**Q9UL78 (Myosin-reactive immunoglobulin light chain variable region), Homo sapiens**

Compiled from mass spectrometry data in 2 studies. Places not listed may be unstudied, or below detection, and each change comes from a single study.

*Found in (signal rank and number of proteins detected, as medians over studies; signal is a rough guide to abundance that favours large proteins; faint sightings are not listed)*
- intervertebral disc; no. 140 of 1400 (1 study)
- intervertebral disc (Homo sapiens with Mycobacterium tuberculosis); no. 150 of 1400 (1 study)
- craniopharyngioma; no. 2200 of 5300 (1 study)